# Dmel\CG12868 (IP04230p) in Drosophila melanogaster [Q4V4P1]

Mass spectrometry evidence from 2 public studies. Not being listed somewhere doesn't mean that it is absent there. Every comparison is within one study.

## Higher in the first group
• P. entomophila infection (6 h) vs uninfected — dissected guts of adult male Drosophila melanogaster — 1.6× (n=5)
• P. entomophila infection (16 h) vs uninfected — dissected guts of adult male Drosophila melanogaster — 1.7× (n=5)
• Virilizer knockdown vs lacZ control knockdown — Drosophila S2R+ cells — 2.1× (n=4)